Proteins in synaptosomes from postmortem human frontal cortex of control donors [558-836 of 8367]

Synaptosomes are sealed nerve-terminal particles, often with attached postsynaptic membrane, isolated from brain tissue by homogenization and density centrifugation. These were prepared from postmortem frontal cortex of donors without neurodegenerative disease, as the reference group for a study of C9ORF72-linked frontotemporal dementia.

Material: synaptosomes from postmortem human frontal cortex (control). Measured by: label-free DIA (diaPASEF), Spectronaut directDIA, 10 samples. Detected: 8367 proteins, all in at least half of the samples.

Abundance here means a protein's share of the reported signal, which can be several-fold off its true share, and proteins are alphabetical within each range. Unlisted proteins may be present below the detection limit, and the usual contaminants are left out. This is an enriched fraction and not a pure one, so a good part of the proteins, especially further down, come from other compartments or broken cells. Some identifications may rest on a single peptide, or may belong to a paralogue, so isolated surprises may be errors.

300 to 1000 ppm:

| gene name | description | usual location |
| --- | --- | --- |
| ADD3 | Gamma-adducin | cytoplasm and cytoskeleton |
| AHCYL1 | S-adenosylhomocysteine hydrolase-like protein 1 | endoplasmic reticulum and cytoplasm |
| AK3 | GTP:AMP phosphotransferase AK3, mitochondrial | mitochondrion |
| AKR1B1 | Aldo-keto reductase family 1 member B1 | cytoplasm |
| ANXA2 | Annexin A2 | secreted and extracellular space |
| CCT7 | T-complex protein 1 subunit eta | cytoplasm |
| CST3 | Cystatin-C | secreted |
| DLG4 | Disks large homolog 4 | cell membrane and postsynaptic density |
| DNAJC5 | DnaJ homolog subfamily C member 5 | cytoplasm and cytosol |
| EIF4H | Eukaryotic translation initiation factor 4H | cytoplasm and perinuclear region |
| GDA | Guanine deaminase |  |
| HNRNPA1 | Heterogeneous nuclear ribonucleoprotein A1 | nucleus and cytoplasm |
| HNRNPR | Heterogeneous nuclear ribonucleoprotein R | nucleus and microsome |
| IDH3B | Isocitrate dehydrogenase [NAD] subunit beta, mitochondrial | mitochondrion |
| LY6H | Lymphocyte antigen 6H | cell membrane |
| NDUFA5 | NADH dehydrogenase [ubiquinone] 1 alpha subcomplex subunit 5 | mitochondrion |
| USP5 | Ubiquitin carboxyl-terminal hydrolase 5 | cytoplasm and stress granule |

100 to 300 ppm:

| symbol | name | usual location |
| --- | --- | --- |
| AAK1 | AP2-associated protein kinase 1 | cell membrane and membrane |
| AARS1 | Alanine--tRNA ligase, cytoplasmic | cytoplasm and nucleus |
| ABHD10 | Palmitoyl-protein thioesterase ABHD10, mitochondrial | mitochondrion |
| ABI1 | Abl interactor 1 | cytoplasm and nucleus |
| ACADVL | Very long-chain specific acyl-CoA dehydrogenase, mitochondrial | mitochondrion |
| ACOT9 | Acyl-coenzyme A thioesterase 9, mitochondrial | mitochondrion |
| ACTN2 | Alpha-actinin-2 | cytoplasm and myofibril |
| ACTN4 | Alpha-actinin-4 | nucleus and cytoplasm |
| ACTR2 | Actin-related protein 2 | cytoplasm and cytoskeleton |
| ACTR3B | Actin-related protein 3B | cytoplasm and cytoskeleton |
| ACYP2 | Acylphosphatase-2 |  |
| AFG3L2 | Mitochondrial inner membrane m-AAA protease component AFG3L2 | mitochondrion |
| AHCY | Adenosylhomocysteinase | cytoplasm and melanosome |
| AIFM1 | Apoptosis-inducing factor 1, mitochondrial | mitochondrion and cytoplasm |
| AK4 | Adenylate kinase 4, mitochondrial | mitochondrion |
| ALDH1A2 | Retinal dehydrogenase 2 | cytoplasm |
| ALDH7A1 | Alpha-aminoadipic semialdehyde dehydrogenase | cytoplasm and cytosol |
| ANXA11 | Annexin A11 | cytoplasm and melanosome |
| ANXA7 | Annexin A7 |  |
| AP3B2 | AP-3 complex subunit beta-2 | cytoplasmic vesicle and clathrin-coated vesicle membrane |
| APMAP | Adipocyte plasma membrane-associated protein | membrane |
| ARHGAP1 | Rho GTPase-activating protein 1 | cytoplasm |
| ARHGEF7 | Rho guanine nucleotide exchange factor 7 | cell junction and focal adhesion |
| ARPC1A | Actin-related protein 2/3 complex subunit 1A | cytoplasm and cytoskeleton |
| ARPC2 | Actin-related protein 2/3 complex subunit 2 | cytoplasm and cytoskeleton |
| ARPC3 | Actin-related protein 2/3 complex subunit 3 | cytoplasm and cytoskeleton |
| ASAH1 | Acid ceramidase | lysosome and secreted |
| ATL1 | Atlastin-1 | endoplasmic reticulum and Golgi |
| ATP6AP1 | V-type proton ATPase subunit S1 | endoplasmic reticulum and cytoplasmic vesicle |
| BAIAP2 | BAR/IMD domain-containing adapter protein 2 | cytoplasm and membrane |
| BCAP31 | B-cell receptor-associated protein 31 | endoplasmic reticulum |
| BCAS1 | Breast carcinoma-amplified sequence 1 | cytoplasm |
| CA1 | Carbonic anhydrase 1 | cytoplasm |
| CACNA2D1 | Voltage-dependent calcium channel subunit alpha-2/delta-1 | membrane and cell membrane |
| CACYBP | Calcyclin-binding protein | nucleus and cytoplasm |
| CADM4 | Cell adhesion molecule 4 | membrane |
| CALR | Calreticulin | endoplasmic reticulum and cytoplasm |
| CAND1 | Cullin-associated NEDD8-dissociated protein 1 | cytoplasm and nucleus |
| CANX | Calnexin | endoplasmic reticulum and mitochondrion |
| CARMIL2 | Capping protein, Arp2/3 and myosin-I linker protein 2 | cytoplasm and cytoskeleton |
| CCK | Cholecystokinin | secreted |
| CCT5 | T-complex protein 1 subunit epsilon | cytoplasm and cytoskeleton |
| CCT8 | T-complex protein 1 subunit theta | cytoplasm and cytoskeleton |
| CD9 | CD9 antigen | cell membrane and membrane |
| CDC37 | Hsp90 co-chaperone Cdc37 | cytoplasm |
| CDH13 | Cadherin-13 | cell membrane and cytoplasm |
| CHMP6 | Charged multivesicular body protein 6 | endomembrane system and endosome membrane |
| CISD2 | CDGSH iron-sulfur domain-containing protein 2 | endoplasmic reticulum and mitochondrion |
| CLTA | Clathrin light chain A | cytoplasmic vesicle membrane and membrane |
| CLTB | Clathrin light chain B | cytoplasmic vesicle membrane and membrane |
| CMC1 | COX assembly mitochondrial protein homolog | mitochondrion |
| CMPK1 | UMP-CMP kinase | nucleus and cytoplasm |
| CNRIP1 | CB1 cannabinoid receptor-interacting protein 1 |  |
| CNTNAP2 | Contactin-associated protein-like 2 | membrane and cell projection |
| COX7A2L | Cytochrome c oxidase subunit 7A2-like, mitochondrial | mitochondrion |
| CRYZ | Quinone oxidoreductase | cytoplasm |
| CSTB | Cystatin-B | cytoplasm and nucleus |
| CYFIP1 | Cytoplasmic FMR1-interacting protein 1 | cytoplasm and perinuclear region |
| CYFIP2 | Cytoplasmic FMR1-interacting protein 2 | cytoplasm and nucleus |
| DCTN1 | Dynactin subunit 1 | cytoplasm and cytoskeleton |
| DDX1 | ATP-dependent RNA helicase DDX1 | nucleus and cytoplasm |
| DDX17 | Probable ATP-dependent RNA helicase DDX17 | nucleus and nucleolus |
| DNAJA1 | DnaJ homolog subfamily A member 1 | membrane and cytoplasm |
| DNAJB2 | DnaJ homolog subfamily B member 2 | cytoplasm and nucleus |
| DNAJB4 | DnaJ homolog subfamily B member 4 | cytoplasm and cell membrane |
| DNAJB6 | DnaJ homolog subfamily B member 6 | cytoplasm and perinuclear region |
| DPP6 | A-type potassium channel modulatory protein DPP6 | cell membrane |
| DYNC1I1 | Cytoplasmic dynein 1 intermediate chain 1 | cytoplasm and chromosome |
| DYNC1LI2 | Cytoplasmic dynein 1 light intermediate chain 2 | cytoplasm and cytoskeleton |
| DYNLL2 | Dynein light chain 2, cytoplasmic | cytoplasm and cytoskeleton |
| DYNLRB1 | Dynein light chain roadblock-type 1 | cytoplasm and cytoskeleton |
| ECH1 | Delta(3,5)-Delta(2,4)-dienoyl-CoA isomerase, mitochondrial | mitochondrion and peroxisome |
| EEF1G | Elongation factor 1-gamma |  |
| ELAVL4 | ELAV-like protein 4 | cytoplasm and perikaryon |
| EMB | Embigin | cell membrane and synapse |
| EPB41L2 | Band 4.1-like protein 2 | cytoplasm and cytoskeleton |
| ESD | S-formylglutathione hydrolase | cytoplasm and cytoplasmic vesicle |
| EZR | Ezrin | apical cell membrane and cell projection |
| FAU | Ubiquitin-like FUBI-ribosomal protein eS30 fusion protein | cytoplasm and nucleus |
| FIS1 | Mitochondrial fission 1 protein | mitochondrion and peroxisome |
| FLOT1 | Flotillin-1 | cell membrane and endosome |
| FLOT2 | Flotillin-2 | cell membrane and membrane |
| FN3K | Fructosamine-3-kinase |  |
| FXYD1 | Phospholemman | cell membrane and sarcolemma |
| FXYD6 | FXYD domain-containing ion transport regulator 6 | cell membrane |
| GABARAPL2 | Gamma-aminobutyric acid receptor-associated protein-like 2 | cytoplasmic vesicle and autophagosome |
| GABRA1 | Gamma-aminobutyric acid receptor subunit alpha-1 | postsynaptic cell membrane and cell membrane |
| GANAB | Neutral alpha-glucosidase AB | endoplasmic reticulum and Golgi |
| GDAP1 | Ganglioside-induced differentiation-associated protein 1 | mitochondrion and cytoplasm |
| GET3 | ATPase GET3 | cytoplasm and endoplasmic reticulum |
| GIT1 | ARF GTPase-activating protein GIT1 | cytoplasm and synapse |
| GJA1 | Gap junction alpha-1 protein | cell membrane and cell junction |
| GNG5 | Guanine nucleotide-binding protein G(I)/G(S)/G(O) subunit gamma-5 | cell membrane |
| GNG7 | Guanine nucleotide-binding protein G(I)/G(S)/G(O) subunit gamma-7 | cell membrane |
| GNL1 | Guanine nucleotide-binding protein-like 1 |  |
| GPD2 | Glycerol-3-phosphate dehydrogenase, mitochondrial | mitochondrion |
| GPR37L1 | G-protein coupled receptor 37-like 1 | cell membrane and cell projection |
| GPX4 | Phospholipid hydroperoxide glutathione peroxidase GPX4 | mitochondrion and cytoplasm |
| GRHPR | Glyoxylate reductase/hydroxypyruvate reductase |  |
| GSR | Glutathione reductase, mitochondrial | mitochondrion and cytoplasm |
| GSTM3 | Glutathione S-transferase Mu 3 | cytoplasm |
| H1-2 | Histone H1.2 | nucleus and chromosome |
| H2AC11/H2AC20/H2AC18/… | Histone H2A type 1 | nucleus and chromosome |
| H4C1 | Histone H4 | nucleus and chromosome |
| HAGH | Hydroxyacylglutathione hydrolase, mitochondrial | mitochondrion and cytoplasm |
| HKDC1 | Hexokinase HKDC1 | cytoplasm and mitochondrion |
| HNRNPA3 | Heterogeneous nuclear ribonucleoprotein A3 | nucleus |
| HNRNPD | Heterogeneous nuclear ribonucleoprotein D0 | nucleus and cytoplasm |
| HNRNPH1 | Heterogeneous nuclear ribonucleoprotein H | nucleus and nucleoplasm |
| HPCA | Neuron-specific calcium-binding protein hippocalcin | cytoplasm and cytosol |
| HSD17B4 | Peroxisomal multifunctional enzyme type 2 | peroxisome |
| HSPA4L | Heat shock 70 kDa protein 4L | cytoplasm and nucleus |
| ICAM5 | Intercellular adhesion molecule 5 | membrane |
| IGHG2 | Immunoglobulin heavy constant gamma 2 | secreted and cell membrane |
| IMPA1 | Inositol monophosphatase 1 | cytoplasm |
| IQSEC1 | IQ motif and SEC7 domain-containing protein 1 | cytoplasm and nucleus |
| ISCU | Iron-sulfur cluster assembly enzyme ISCU | mitochondrion and cytoplasm |
| KGD4 | Alpha-ketoglutarate dehydrogenase component 4 | mitochondrion |
| KIF2A | Kinesin-like protein KIF2A | cytoplasm and cytoskeleton |
| KIF5C | Kinesin heavy chain isoform 5C | cytoplasm and cytoskeleton |
| KLC4 | Kinesin light chain 4 | cytoplasm and cytoskeleton |
| LAMP2 | Lysosome-associated membrane glycoprotein 2 | lysosome and endosome membrane |
| LGI1 | Leucine-rich glioma-inactivated protein 1 | secreted and synapse |
| LHPP | Phospholysine phosphohistidine inorganic pyrophosphate phosphatase | cytoplasm and nucleus |
| LIN7A | Protein lin-7 homolog A | cell membrane and basolateral cell membrane |
| LYNX1 | Ly-6/neurotoxin-like protein 1 | cell membrane and cell projection |
| MAP2K1 | Dual specificity mitogen-activated protein kinase kinase 1 | cytoplasm and cytoskeleton |
| MAP4 | Microtubule-associated protein 4 | cytoplasm and cytoskeleton |
| MAPRE2 | Microtubule-associated protein RP/EB family member 2 | cytoplasm and cytoskeleton |
| ME3 | NADP-dependent malic enzyme, mitochondrial | mitochondrion |
| MFF | Mitochondrial fission factor | mitochondrion and peroxisome |
| MLEC | Malectin | endoplasmic reticulum |
| MRPS28 | Small ribosomal subunit protein bS1m | mitochondrion |
| MT-ATP8 | ATP synthase F(0) complex subunit 8 | mitochondrion |
| MT3 | Metallothionein-3 |  |
| MTCH2 | Mitochondrial carrier homolog 2 | mitochondrion |
| MTCL1 | Microtubule cross-linking factor 1 | lateral cell membrane and apical cell membrane |
| MTHFD1 | C-1-tetrahydrofolate synthase, cytoplasmic | cytoplasm |
| MYO5A | Unconventional myosin-Va |  |
| NCKAP1 | Nck-associated protein 1 | cell membrane and cell projection |
| NCL | Nucleolin | nucleus and nucleolus |
| NDUFA6 | NADH dehydrogenase [ubiquinone] 1 alpha subcomplex subunit 6 | mitochondrion |
| NDUFC2 | NADH dehydrogenase [ubiquinone] 1 subunit C2 | mitochondrion |
| NEBL | Nebulette | cytoplasm |
| NECAP1 | Adaptin ear-binding coat-associated protein 1 | cytoplasmic vesicle and clathrin-coated vesicle membrane |
| NFS1 | Cysteine desulfurase | mitochondrion and cytoplasm |
| NIPSNAP3A | Protein NipSnap homolog 3A | cytoplasm and cytosol |
| NPEPPS | Puromycin-sensitive aminopeptidase | cytoplasm and cytosol |
| NPTX1 | Neuronal pentraxin-1 | secreted and cytoplasmic vesicle |
| NRIP1 | Nuclear receptor-interacting protein 1 | nucleus |
| OLA1 | Obg-like ATPase 1 | cytoplasm and nucleus |
| P4HB | Protein disulfide-isomerase | endoplasmic reticulum and melanosome |
| PACS1 | Phosphofurin acidic cluster sorting protein 1 | Golgi |
| PAFAH1B1 | Platelet-activating factor acetylhydrolase IB subunit beta | cytoplasm and cytoskeleton |
| PBXIP1 | Pre-B-cell leukemia transcription factor-interacting protein 1 | cytoplasm and cytoskeleton |
| PC | Pyruvate carboxylase, mitochondrial | mitochondrion |
| PCBP1 | Poly(rC)-binding protein 1 | nucleus and cytoplasm |
| PCCB | Propionyl-CoA carboxylase beta chain, mitochondrial | mitochondrion |
| PCLO | Protein piccolo | presynaptic active zone |
| PCMT1 | Protein-L-isoaspartate(D-aspartate) O-methyltransferase | cytoplasm and cytosol |
| PCSK1N | ProSAAS | secreted and Golgi |
| PDIA6 | Protein disulfide-isomerase A6 | endoplasmic reticulum and cell membrane |
| PDXK | Pyridoxal kinase | cytoplasm and cytosol |
| PFKL | ATP-dependent 6-phosphofructokinase, liver type | cytoplasm |
| PGM1 | Phosphoglucomutase-1 | cytoplasm |
| PIP4K2A | Phosphatidylinositol 5-phosphate 4-kinase type-2 alpha | cell membrane and nucleus |
| PLXNA4 | Plexin-A4 | cell membrane |
| PPP2CA | Serine/threonine-protein phosphatase 2A catalytic subunit alpha isoform | cytoplasm and nucleus |
| PPP2R1B | Serine/threonine-protein phosphatase 2A 65 kDa regulatory subunit A beta isoform |  |
| PPP2R2A | Serine/threonine-protein phosphatase 2A 55 kDa regulatory subunit B alpha isoform |  |
| PPP2R5D | Serine/threonine-protein phosphatase 2A 56 kDa regulatory subunit delta isoform | cytoplasm and nucleus |
| PRAF2 | PRA1 family protein 2 | endosome membrane |
| PRKACB | cAMP-dependent protein kinase catalytic subunit beta | cytoplasm and cell membrane |
| PRKAR2B | cAMP-dependent protein kinase type II-beta regulatory subunit | cytoplasm and cell membrane |
| PRXL2A | Peroxiredoxin-like 2A | cytoplasm and secreted |
| PSD3 | PH and SEC7 domain-containing protein 3 | cell membrane and cell projection |
| PSMA1 | Proteasome subunit alpha type-1 | cytoplasm and nucleus |
| PTGDS | Prostaglandin-H2 D-isomerase | rough endoplasmic reticulum and nucleus |
| RAB18 | Ras-related protein Rab-18 | endoplasmic reticulum and Golgi |
| RAB1A | Ras-related protein Rab-1A | Golgi and endoplasmic reticulum |
| RAB3C | Ras-related protein Rab-3C | cell membrane |
| RAB5B | Ras-related protein Rab-5B | cell membrane and early endosome membrane |
| RAB6A | Ras-related protein Rab-6A | Golgi and cytoplasmic vesicle |
| RAB6B | Ras-related protein Rab-6B | Golgi and endoplasmic reticulum |
| RACK1 | Small ribosomal subunit protein RACK1 | cell membrane and cytoplasm |
| RALA | Ras-related protein Ral-A | cell membrane and cleavage furrow |
| RAP2A | Ras-related protein Rap-2a | midbody and cell projection |
| RBMX | RNA-binding motif protein, X chromosome | nucleus |
| REEP5 | Receptor expression-enhancing protein 5 | endoplasmic reticulum and sarcoplasmic reticulum membrane |
| RGS7 | Regulator of G-protein signaling 7 | cytoplasm and cytosol |
| RHOA | Transforming protein RhoA | cell membrane and cytoplasm |
| RPL10A | Large ribosomal subunit protein uL1 | cytoplasm |
| RPL11 | Large ribosomal subunit protein uL5 | nucleus and nucleolus |
| RPL13A | Large ribosomal subunit protein uL13 | cytoplasm |
| RPL18A | Large ribosomal subunit protein eL20 | cytoplasm |
| RPL23 | Large ribosomal subunit protein uL14 | cytoplasm |
| RPL26 | Large ribosomal subunit protein uL24 | cytoplasm |
| RPL27 | Large ribosomal subunit protein eL27 | cytoplasm and cytosol |
| RPL27A | Large ribosomal subunit protein uL15 | cytoplasm |
| RPL30 | Large ribosomal subunit protein eL30 | cytoplasm |
| RPL31 | Large ribosomal subunit protein eL31 | cytoplasm |
| RPL34 | Large ribosomal subunit protein eL34 | cytoplasm and cytosol |
| RPL35 | Large ribosomal subunit protein uL29 | cytoplasm |
| RPL35A | Large ribosomal subunit protein eL33 | cytoplasm |
| RPL36A | Large ribosomal subunit protein eL42 | cytoplasm |
| RPS11 | Small ribosomal subunit protein uS17 | cytoplasm and nucleus |
| RPS19 | Small ribosomal subunit protein eS19 | cytoplasm and nucleus |
| RPS21 | Small ribosomal subunit protein eS21 | cytoplasm and cytosol |
| RPS3A | Small ribosomal subunit protein eS1 | cytoplasm and nucleus |
| RPS4X | Small ribosomal subunit protein eS4, X isoform | cytoplasm and nucleus |
| RPS5 | Small ribosomal subunit protein uS7 | cytoplasm and nucleus |
| RPS7 | Small ribosomal subunit protein eS7 | cytoplasm and cytoskeleton |
| RTCB | RNA-splicing ligase RtcB homolog | nucleus and cytoplasm |
| SCARB2 | Lysosome membrane protein 2 | lysosome |
| SCCPDH | Saccharopine dehydrogenase-like oxidoreductase |  |
| SCEL | Sciellin | cytoplasm and membrane |
| SFPQ | Splicing factor, proline- and glutamine-rich | nucleus and cytoplasm |
| SGIP1 | SH3-containing GRB2-like protein 3-interacting protein 1 | membrane and clathrin-coated pit |
| SHISA4 | Protein shisa-4 | membrane |
| SLC12A5 | Solute carrier family 12 member 5 | cell membrane and cell projection |
| SLC2A3 | Solute carrier family 2, facilitated glucose transporter member 3 | cell membrane and perikaryon |
| SLC3A2 | Amino acid transporter heavy chain SLC3A2 | apical cell membrane and cell membrane |
| SLC4A1 | Band 3 anion transport protein | cell membrane and basolateral cell membrane |
| SLC6A1 | Sodium- and chloride-dependent GABA transporter 1 | cell membrane and presynapse |
| SLC8A2 | Sodium/calcium exchanger 2 | cell membrane and basolateral cell membrane |
| SLIRP | SRA stem-loop-interacting RNA-binding protein, mitochondrial | mitochondrion and nucleus |
| SND1 | Staphylococcal nuclease domain-containing protein 1 | cytoplasm and nucleus |
| SNX3 | Sorting nexin-3 | early endosome and cytoplasmic vesicle |
| SRCIN1 | SRC kinase signaling inhibitor 1 | cytoplasm and cytoskeleton |
| SRSF3 | Serine/arginine-rich splicing factor 3 | nucleus and cytoplasm |
| STMN1 | Stathmin | cytoplasm and cytoskeleton |
| STMN4 | Stathmin-4 | Golgi and cell projection |
| SV2B | Synaptic vesicle glycoprotein 2B | cytoplasmic vesicle and secretory vesicle |
| SYN3 | Synapsin-3 | cytoplasmic vesicle and secretory vesicle |
| SYNGAP1 | Ras/Rap GTPase-activating protein SynGAP |  |
| SYT7 | Synaptotagmin-7 | cell membrane and presynaptic cell membrane |
| TALDO1 | Transaldolase | nucleus and cytoplasm |
| TBCB | Tubulin-folding cofactor B | cytoplasm and cytoskeleton |
| TFAM | Transcription factor A, mitochondrial | mitochondrion |
| TLR2 | Toll-like receptor 2 | membrane and cytoplasmic vesicle |
| TMEM65 | Transmembrane protein 65 | cell membrane and mitochondrion |
| TMT1A | Thiol S-methyltransferase TMT1A | lipid droplet and endoplasmic reticulum |
| TOMM70 | Mitochondrial import receptor subunit TOM70 | mitochondrion |
| TPD52 | Tumor protein D52 |  |
| TPM1 | Tropomyosin alpha-1 chain | cytoplasm and cytoskeleton |
| TRIM2 | Tripartite motif-containing protein 2 | cytoplasm |
| TUBAL3 | Tubulin alpha chain-like 3 | cytoplasm and cytoskeleton |
| TXN | Thioredoxin | nucleus and cytoplasm |
| UBE2M | NEDD8-conjugating enzyme Ubc12 |  |
| UBE2N | Ubiquitin-conjugating enzyme E2 N | nucleus and cytoplasm |
| UQCR10 | Cytochrome b-c1 complex subunit 9 | mitochondrion |
| UQCR11 | Cytochrome b-c1 complex subunit 10 | mitochondrion |
| UQCRH | Cytochrome b-c1 complex subunit 6, mitochondrial | mitochondrion |
| VAPB | Vesicle-associated membrane protein-associated protein B/C | endoplasmic reticulum |
| VAT1 | Synaptic vesicle membrane protein VAT-1 homolog | cytoplasm and mitochondrion |
| VPS13C | Intermembrane lipid transfer protein VPS13C | mitochondrion and lipid droplet |
| VPS29 | Vacuolar protein sorting-associated protein 29 | cytoplasm and membrane |
| VPS4A | Vacuolar protein sorting-associated protein 4A | late endosome membrane and midbody |
| VPS52 | Vacuolar protein sorting-associated protein 52 homolog | Golgi and endosome membrane |
| WASF1 | Actin-binding protein WASF1 | cytoplasm and cytoskeleton |
| WASL | Actin nucleation-promoting factor WASL | cytoplasm and cytoskeleton |
| WDR37 | WD repeat-containing protein 37 | cytoplasm and nucleus |